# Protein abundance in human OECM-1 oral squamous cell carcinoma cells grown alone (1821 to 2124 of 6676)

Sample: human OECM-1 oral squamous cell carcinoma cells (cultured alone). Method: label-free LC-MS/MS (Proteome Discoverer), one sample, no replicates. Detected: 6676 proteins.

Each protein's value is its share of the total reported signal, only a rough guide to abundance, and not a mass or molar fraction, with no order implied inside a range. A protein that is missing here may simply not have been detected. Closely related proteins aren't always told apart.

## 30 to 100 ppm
* AAAS – Aladin
* AACS – Acetoacetyl-CoA synthetase
* AAR2 – Protein AAR2 homolog
* AARS2 – Alanine--tRNA ligase, mitochondrial
* ABCC1 – Multidrug resistance-associated protein 1
* ABCF3 – ATP-binding cassette sub-family F member 3
* ABHD12 – Lysophosphatidylserine lipase ABHD12
* ACAA1 – 3-ketoacyl-CoA thiolase, peroxisomal
* ACAA2 – 3-ketoacyl-CoA thiolase, mitochondrial
* ACACA – Acetyl-CoA carboxylase 1
* ACSF2 – Medium-chain acyl-CoA ligase ACSF2, mitochondrial
* ADPGK – ADP-dependent glucokinase
* ADPRS – ADP-ribosylhydrolase ARH3
* AGRN – Agrin
* AKAP13 – A-kinase anchor protein 13
* ALDH3A2 – Aldehyde dehydrogenase family 3 member A2
* ANAPC7 – Anaphase-promoting complex subunit 7
* AP3M1 – AP-3 complex subunit mu-1
* ARHGEF16 – Rho guanine nucleotide exchange factor 16
* ARHGEF2 – Rho guanine nucleotide exchange factor 2
* ARID1A – AT-rich interactive domain-containing protein 1A
* ARL6IP5 – PRA1 family protein 3
* ARMT1 – Damage-control phosphatase ARMT1
* ARPC5L – Actin-related protein 2/3 complex subunit 5-like protein
* ASL – Argininosuccinate lyase
* ATG7 – Ubiquitin-like modifier-activating enzyme ATG7
* ATP5PD – ATP synthase peripheral stalk subunit d, mitochondrial
* ATP6V1E1 – V-type proton ATPase subunit E 1
* B2M – Beta-2-microglobulin
* B4GALT1 – Beta-1,4-galactosyltransferase 1
* BAG5 – BAG family molecular chaperone regulator 5
* BAX – Apoptosis regulator BAX
* BAZ1B – Tyrosine-protein kinase BAZ1B
* BOP1 – Ribosome biogenesis protein BOP1
* C3 – Complement C3
* CANT1 – Soluble calcium-activated nucleotidase 1
* CASP3 – Caspase-3
* CASP4 – Caspase-4
* CD47 – Leukocyte surface antigen CD47
* CD63 – CD63 antigen
* CD81 – CD81 antigen
* CDC20 – Cell division cycle protein 20 homolog
* CEMIP2 – Cell surface hyaluronidase CEMIP2
* CGN – Cingulin
* CHMP2A – Charged multivesicular body protein 2a
* CLPB – Mitochondrial disaggregase
* CLPX – ATP-dependent clpX-like chaperone, mitochondrial
* CNPY2 – Protein canopy homolog 2
* COPS8 – COP9 signalosome complex subunit 8
* CPSF1 – Cleavage and polyadenylation specificity factor subunit 1
* CPSF2 – Cleavage and polyadenylation specificity factor subunit 2
* CPT2 – Carnitine O-palmitoyltransferase 2, mitochondrial
* CRIP2 – Cysteine-rich protein 2
* CRNKL1 – Crooked neck-like protein 1
* CSK – Tyrosine-protein kinase CSK
* CSTB – Cystatin-B
* CTBP1 – C-terminal-binding protein 1
* CTR9 – RNA polymerase-associated protein CTR9 homolog
* CTSB – Cathepsin B
* DAD1 – Dolichyl-diphosphooligosaccharide--protein glycosyltransferase subunit DAD1
* DBT – Lipoamide acyltransferase component of branched-chain alpha-keto acid dehydrogenase complex, mitochondrial
* DCPS – m7GpppX diphosphatase
* DCTPP1 – dCTP pyrophosphatase 1
* DCUN1D1 – DCN1-like protein 1
* DDR1 – Epithelial discoidin domain-containing receptor 1
* DDX18 – ATP-dependent RNA helicase DDX18
* DHCR24 – Delta(24)-sterol reductase
* DHFR – Dihydrofolate reductase
* DHX29 – ATP-dependent RNA helicase DHX29
* DIABLO – Diablo IAP-binding mitochondrial protein
* DIAPH2 – Protein diaphanous homolog 2
* DICER1 – Endoribonuclease Dicer
* DIDO1 – Death-inducer obliterator 1
* DKC1 – H/ACA ribonucleoprotein complex subunit DKC1
* DNAAF5 – Dynein axonemal assembly factor 5
* DNAJC13 – DnaJ homolog subfamily C member 13
* DNPEP – Aspartyl aminopeptidase
* DPYD – Dihydropyrimidine dehydrogenase [NADP(+)]
* DUS1L – tRNA-dihydrouridine(16/17) synthase [NAD(P)(+)]-like
* ECI2 – Enoyl-CoA delta isomerase 2
* EDIL3 – EGF-like repeat and discoidin I-like domain-containing protein 3
* EGLN1 – Egl nine homolog 1
* EIF2AK2 – Interferon-induced, double-stranded RNA-activated protein kinase
* EIF2B5 – Translation initiation factor eIF2B subunit epsilon
* EIF2D – Eukaryotic translation initiation factor 2D
* ELP1 – Elongator complex protein 1
* EML4 – Echinoderm microtubule-associated protein-like 4
* ENOPH1 – Enolase-phosphatase E1
* EPS15 – Epidermal growth factor receptor substrate 15
* EPS8 – Epidermal growth factor receptor kinase substrate 8
* ERAP2 – Endoplasmic reticulum aminopeptidase 2
* ERBIN – Erbin
* ERGIC3 – Endoplasmic reticulum-Golgi intermediate compartment protein 3
* ERH – Enhancer of rudimentary homolog
* EXOC7 – Exocyst complex component 7
* EXOSC3 – Exosome complex component RRP40
* EXOSC4 – Exosome complex component RRP41
* FAHD1 – Oxaloacetate tautomerase FAHD1, mitochondrial
* FAM98A – Protein FAM98A
* FIP1L1 – Pre-mRNA 3'-end-processing factor FIP1
* FKBP2 – Peptidyl-prolyl cis-trans isomerase FKBP2
* FNDC3B – Fibronectin type III domain-containing protein 3B
* FOXK1 – Forkhead box protein K1
* FTO – Alpha-ketoglutarate-dependent dioxygenase FTO
* GABARAPL2 – Gamma-aminobutyric acid receptor-associated protein-like 2
* GATAD2A – Transcriptional repressor p66-alpha
* GATD3B – Glutamine amidotransferase-like class 1 domain-containing protein 3B, mitochondrial
* GCDH – Glutaryl-CoA dehydrogenase, mitochondrial
* GIPC1 – PDZ domain-containing protein GIPC1
* GNAI3 – Guanine nucleotide-binding protein G(i) subunit alpha-3
* GNAQ – Guanine nucleotide-binding protein G(q) subunit alpha
* GNG12 – Guanine nucleotide-binding protein G(I)/G(S)/G(O) subunit gamma-12
* GNPNAT1 – Glucosamine 6-phosphate N-acetyltransferase
* GOLGA5 – Golgin subfamily A member 5
* GOLGB1 – Golgin subfamily B member 1
* GOLPH3 – Golgi phosphoprotein 3
* GTF2B – Transcription initiation factor IIB
* GTF2E2 – Transcription initiation factor IIE subunit beta
* GTF2F1 – General transcription factor IIF subunit 1
* H2AZ2 – Histone H2A.V
* HEBP1 – Heme-binding protein 1
* HIBADH – 3-hydroxyisobutyrate dehydrogenase, mitochondrial
* HMBS – Porphobilinogen deaminase
* HSPA14 – Heat shock 70 kDa protein 14
* HTATIP2 – Protein HTATIP2
* IFIT5 – Interferon-induced protein with tetratricopeptide repeats 5
* IFITM1 – Interferon-induced transmembrane protein 1
* IK – Protein Red
* IL18 – Interleukin-18
* IMPA2 – Inositol monophosphatase 2
* ITGA3 – Integrin alpha-3
* ITPR3 – Inositol 1,4,5-trisphosphate-gated calcium channel ITPR3
* IVD – Isovaleryl-CoA dehydrogenase, mitochondrial
* JUNB – Transcription factor JunB
* KDM3B – Lysine-specific demethylase 3B
* KIFC1 – Kinesin-like protein KIFC1
* KLC2 – Kinesin light chain 2
* LAMA5 – Laminin subunit alpha-5
* LANCL1 – Glutathione S-transferase LANCL1
* LIMCH1 – LIM and calponin homology domains-containing protein 1
* LNPEP – Leucyl-cystinyl aminopeptidase
* LOXL2 – Lysyl oxidase homolog 2
* LPP – Lipoma-preferred partner
* LRPAP1 – Alpha-2-macroglobulin receptor-associated protein
* LSM4 – U6 snRNA-associated Sm-like protein LSm4
* LSS – Lanosterol synthase
* LUC7L – Putative RNA-binding protein Luc7-like 1
* LYPLAL1 – Lysophospholipase-like protein 1
* MAGT1 – Dolichyl-diphosphooligosaccharide--protein glycosyltransferase subunit MAGT1
* MAN1B1 – Endoplasmic reticulum mannosyl-oligosaccharide 1,2-alpha-mannosidase
* MAN2A1 – Alpha-mannosidase 2
* METTL1 – tRNA (guanine-N(7)-)-methyltransferase
* MIPEP – Mitochondrial intermediate peptidase
* MPG – DNA-3-methyladenine glycosylase
* MRE11 – Double-strand break repair protein MRE11
* MRPL1 – Large ribosomal subunit protein uL1m
* MRPL13 – Large ribosomal subunit protein uL13m
* MRPL19 – Large ribosomal subunit protein bL19m
* MRPL39 – Large ribosomal subunit protein mL39
* MRPL4 – Large ribosomal subunit protein uL4m
* MRPS26 – Small ribosomal subunit protein mS26
* MRRF – Ribosome-recycling factor, mitochondrial
* MTHFD1L – Monofunctional C1-tetrahydrofolate synthase, mitochondrial
* MTHFD2 – Bifunctional methylenetetrahydrofolate dehydrogenase/cyclohydrolase, mitochondrial
* MTPN – Myotrophin
* MTX1 – Metaxin-1
* MYH14 – Myosin-14
* NCDN – Neurochondrin
* NCEH1 – Neutral cholesterol ester hydrolase 1
* NDC80 – Kinetochore protein NDC80 homolog
* NDUFA10 – NADH dehydrogenase [ubiquinone] 1 alpha subcomplex subunit 10, mitochondrial
* NDUFA13 – NADH dehydrogenase [ubiquinone] 1 alpha subcomplex subunit 13
* NHEJ1 – Non-homologous end-joining factor 1
* NHSL3 – NHS-like protein 3
* NIT1 – Deaminated glutathione amidase
* NMD3 – 60S ribosomal export protein NMD3
* NOC4L – Nucleolar complex protein 4 homolog
* NOSIP – Nitric oxide synthase-interacting protein
* NPM3 – Nucleoplasmin-3
* NRBP1 – Nuclear receptor-binding protein
* NT5C2 – Cytosolic purine 5'-nucleotidase
* NUBP2 – Cytosolic Fe-S cluster assembly factor NUBP2
* NUP160 – Nuclear pore complex protein Nup160
* NUP188 – Nucleoporin NUP188
* NUP54 – Nucleoporin p54
* NUP88 – Nuclear pore complex protein Nup88
* PABPC1L2A – Polyadenylate-binding protein 1-like 2
* PARN – Poly(A)-specific ribonuclease PARN
* PARVA – Alpha-parvin
* PI4KA – Phosphatidylinositol 4-kinase alpha
* PLAA – Phospholipase A-2-activating protein
* PLS1 – Plastin-1
* PML – Protein PML
* PNO1 – RNA-binding protein PNO1
* PNPO – Pyridoxine-5'-phosphate oxidase
* POLR3A – DNA-directed RNA polymerase III subunit RPC1
* POP1 – Ribonucleases P/MRP protein subunit POP1
* POTEE – POTE ankyrin domain family member E
* PPM1A – Protein phosphatase 1A
* PPP2R5E – Serine/threonine-protein phosphatase 2A 56 kDa regulatory subunit epsilon isoform
* PPP4R3A – Serine/threonine-protein phosphatase 4 regulatory subunit 3A
* PRKAG1 – 5'-AMP-activated protein kinase subunit gamma-1
* PRP4K – Serine/threonine-protein kinase PRP4 homolog
* PRPSAP1 – Phosphoribosyl pyrophosphate synthase-associated protein 1
* PRRC2A – Protein PRRC2A
* PSIP1 – PC4 and SFRS1-interacting protein
* PSME4 – Proteasome activator complex subunit 4
* PSMG2 – Proteasome assembly chaperone 2
* PUS10 – tRNA pseudouridine synthase Pus10
* PUS7 – Pseudouridylate synthase 7 homolog
* PVR – Poliovirus receptor
* PYCR2 – Pyrroline-5-carboxylate reductase 2
* QDPR – Dihydropteridine reductase
* QKI – KH domain-containing RNA-binding protein QKI
* RAB32 – Ras-related protein Rab-32
* RAB35 – Ras-related protein Rab-35
* RABGAP1 – Rab GTPase-activating protein 1
* RBM22 – Pre-mRNA-splicing factor RBM22
* RBM26 – RNA-binding protein 26
* RER1 – Protein RER1
* RIF1 – Telomere-associated protein RIF1
* RMDN1 – Regulator of microtubule dynamics protein 1
* RNF114 – E3 ubiquitin-protein ligase RNF114
* RPL29 – Large ribosomal subunit protein eL29
* RTF1 – RNA polymerase-associated protein RTF1 homolog
* SAMHD1 – Deoxynucleoside triphosphate triphosphohydrolase SAMHD1
* SAMM50 – Sorting and assembly machinery component 50 homolog
* SARS2 – Serine--tRNA ligase, mitochondrial
* SCAMP3 – Secretory carrier-associated membrane protein 3
* SCFD1 – Sec1 family domain-containing protein 1
* SCRIB – Protein scribble homolog
* SEC62 – Translocation protein SEC62
* SEL1L – Protein sel-1 homolog 1
* SEPTIN10 – Septin-10
* SETD3 – Actin-histidine N-methyltransferase
* SH3BGRL3 – SH3 domain-binding glutamic acid-rich-like protein 3
* SHCBP1 – SHC SH2 domain-binding protein 1
* SHTN1 – Shootin-1
* SIN3A – Paired amphipathic helix protein Sin3a
* SKIC3 – Superkiller complex protein 3
* SLC25A22 – Mitochondrial glutamate carrier 1
* SLC44A2 – Choline transporter-like protein 2
* SMARCC2 – SWI/SNF complex subunit SMARCC2
* SMARCE1 – SWI/SNF-related matrix-associated actin-dependent regulator of chromatin subfamily E member 1
* SNU13 – NHP2-like protein 1
* SNX27 – Sorting nexin-27
* SNX30 – Sorting nexin-30
* SNX5 – Sorting nexin-5
* SNX8 – Sorting nexin-8
* SPATS2L – SPATS2-like protein
* SPINT2 – Kunitz-type protease inhibitor 2
* SPTLC2 – Serine palmitoyltransferase 2
* SQOR – Sulfide:quinone oxidoreductase, mitochondrial
* SRP9 – Signal recognition particle 9 kDa protein
* SRRM1 – Serine/arginine repetitive matrix protein 1
* SRSF10 – Serine/arginine-rich splicing factor 10
* SRSF11 – Serine/arginine-rich splicing factor 11
* STAMBP – STAM-binding protein
* STK38 – Serine/threonine-protein kinase 38
* STRBP – Spermatid perinuclear RNA-binding protein
* STRN – Striatin
* STXBP3 – Syntaxin-binding protein 3
* SUMF2 – Inactive C-alpha-formylglycine-generating enzyme 2
* SVIL – Supervillin
* SWAP70 – Switch-associated protein 70
* SYAP1 – Synapse-associated protein 1
* SYNE2 – Nesprin-2
* TACO1 – Translational activator of cytochrome c oxidase 1
* TAF7 – Transcription initiation factor TFIID subunit 7
* TAPBP – Tapasin
* TBCE – Tubulin-specific chaperone E
* TCP11L1 – T-complex protein 11-like protein 1
* THOC1 – THO complex subunit 1
* THOC6 – THO complex subunit 6
* TKFC – Triokinase/FMN cyclase
* TM9SF2 – Transmembrane 9 superfamily member 2
* TM9SF4 – Transmembrane 9 superfamily member 4
* TMEM214 – Transmembrane protein 214
* TMX2 – Thioredoxin-related transmembrane protein 2
* TNPO2 – Transportin-2
* TPD52 – Tumor protein D52
* TRAF2 – TNF receptor-associated factor 2
* TRAM1 – Translocating chain-associated membrane protein 1
* TRMT10C – tRNA methyltransferase 10 homolog C
* TTC9C – Tetratricopeptide repeat protein 9C
* TUBB4A – Tubulin beta-4A chain
* TUBGCP3 – Gamma-tubulin complex component 3
* TYMS – Thymidylate synthase
* UBE2H – Ubiquitin-conjugating enzyme E2 H
* UBE2T – Ubiquitin-conjugating enzyme E2 T
* UBE4A – Ubiquitin conjugation factor E4 A
* UCK2 – Uridine-cytidine kinase 2
* VAV2 – Guanine nucleotide exchange factor VAV2
* VPS50 – Syndetin
* WDFY1 – WD repeat and FYVE domain-containing protein 1
* WDR12 – Ribosome biogenesis protein WDR12
* WDR18 – WD repeat-containing protein 18
* WDR43 – WD repeat-containing protein 43
* WDR6 – tRNA (34-2'-O)-methyltransferase regulator WDR6
* YBX3 – Y-box-binding protein 3
* YTHDF2 – YTH domain-containing family protein 2
* ZNF207 – BUB3-interacting and GLEBS motif-containing protein ZNF207
* ZNRD2 – Protein ZNRD2
* ZW10 – Centromere/kinetochore protein zw10 homolog